Polar metabolite changes in human K562 cells under mild folate depletion

Human K562 erythroleukemia cells were moved from medium with 2,000 nM folic acid to 100 nM folic acid for 48 hours. Two steps of de novo purine synthesis need folate-derived formyl groups: the formylation of glycineamide ribonucleotide (GAR) and a later formylation of AICAR. Limiting folate is therefore expected to slow the production of IMP, the first complete purine.

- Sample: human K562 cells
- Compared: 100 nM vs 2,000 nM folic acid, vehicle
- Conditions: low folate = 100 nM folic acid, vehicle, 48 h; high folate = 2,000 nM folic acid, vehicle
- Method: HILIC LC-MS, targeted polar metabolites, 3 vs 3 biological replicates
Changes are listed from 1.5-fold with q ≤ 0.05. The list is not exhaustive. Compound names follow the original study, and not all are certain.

Of 90 compounds compared, 4 were higher and 6 lower in “low folate” than in “high folate”.

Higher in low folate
- PRPP: 6.7x
- Ribose 1-phosphate: 4.6x
- Serine: 2.4x
- Glycineamide ribonucleotide: 2.2x

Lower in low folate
- Carbamoylaspartic acid: 2.4x
- Glycerophosphocholine: 1.8x
- N-Acetylmethionine: 1.7x
- Pyruvic acid: 1.7x
- 3-Methyl-2-oxopentanoic acid: 1.5x
- IMP: 1.5x

GAR and the pathway's starting substrate PRPP accumulate while IMP falls, as expected if the folate-dependent formylation steps are limiting. Serine also rises, which may reflect less serine-to-glycine conversion by the folate-dependent enzyme SHMT.